**Gallus gallus Uncharacterized protein (INTS8)**

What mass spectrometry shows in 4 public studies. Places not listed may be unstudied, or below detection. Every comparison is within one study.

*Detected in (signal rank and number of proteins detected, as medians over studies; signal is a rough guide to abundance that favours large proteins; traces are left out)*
• chondrogenic micromass culture [no. 1400 of 5900 (1 study)]
• midbrain [no. 1800 of 5800 (1 study)]
• DT40 cells [no. 3200 of 6100 (1 study)]

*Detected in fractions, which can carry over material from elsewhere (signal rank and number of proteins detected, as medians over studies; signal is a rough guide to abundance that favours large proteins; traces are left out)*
• DT40 cells, chromatin [no. 1500 of 5700 (1 study)]

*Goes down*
• day 15 vs day 1 of chondrogenic culture, in chondrogenic micromass cultures from chicken embryonic limb bud chondroprogenitor cells: 2.1x (n=3)